Title: I79_026021 (14-3-3 protein epsilon), Cricetulus griseus

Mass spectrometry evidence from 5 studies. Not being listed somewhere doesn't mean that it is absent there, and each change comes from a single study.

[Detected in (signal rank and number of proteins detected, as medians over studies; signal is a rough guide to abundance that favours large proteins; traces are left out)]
CHO-K1 cells [no. 50 of 4400 (3 studies, 44 to 79)]
CHO-K1GS cells [no. 180 of 4700 (1 study)]

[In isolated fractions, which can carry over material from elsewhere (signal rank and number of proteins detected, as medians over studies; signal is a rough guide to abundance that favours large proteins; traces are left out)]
CHO cells, culture medium [no. 35 of 1400 (1 study)]
CHO cells, subcellular fractions pooled [no. 260 of 4600 (1 study)]